# Bordetella pertussis lolC Lipoprotein releasing system transmembrane protein [Q7VZ32]

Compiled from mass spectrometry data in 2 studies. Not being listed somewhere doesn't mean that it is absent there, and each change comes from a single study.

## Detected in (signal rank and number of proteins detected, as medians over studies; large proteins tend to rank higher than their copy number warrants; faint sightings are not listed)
• cultured cells  rank 840 of 2300 (1 study)

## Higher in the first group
• hfq deletion vs wild type, both in iron-replete medium [Bordetella pertussis Tohama I cultured in Steiner-Scholte medium]: 3.6× (n=4)
• iron-depleted vs iron-replete medium, wild type [Bordetella pertussis Tohama I cultured in Steiner-Scholte medium]: 8.9× (n=4)

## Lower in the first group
• hfq deletion vs wild type, both in iron-depleted medium [Bordetella pertussis Tohama I cultured in Steiner-Scholte medium]: 1.8× (n=4)